Small ribosomal subunit protein uS3 (rpsC), Akkermansia muciniphila

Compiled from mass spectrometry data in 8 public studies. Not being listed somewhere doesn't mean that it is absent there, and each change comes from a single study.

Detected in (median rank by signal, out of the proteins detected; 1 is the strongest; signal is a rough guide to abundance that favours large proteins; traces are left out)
- cultured cells | #52 of 1400 (6 studies, 34 to 930)
- feces (Mus musculus with Bacteroides caecimuris with Akkermansia muciniphila) | #520 of 3900 (1 study)

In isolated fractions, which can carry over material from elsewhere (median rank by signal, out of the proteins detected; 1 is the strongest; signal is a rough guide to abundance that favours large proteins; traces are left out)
- cultured cells, extracellular vesicles | #62 of 1400 (2 studies, 61 to 63)
- cultured cells, EV-free supernatant | #170 of 1000 (1 study)

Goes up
- feces of gnotobiotic mice colonized with Bacteroides caecimuris; added Akkermansia muciniphila vs Bacteroides caecimuris alone, in control mice: quantified only in wild type, +Akkermansia (n=6)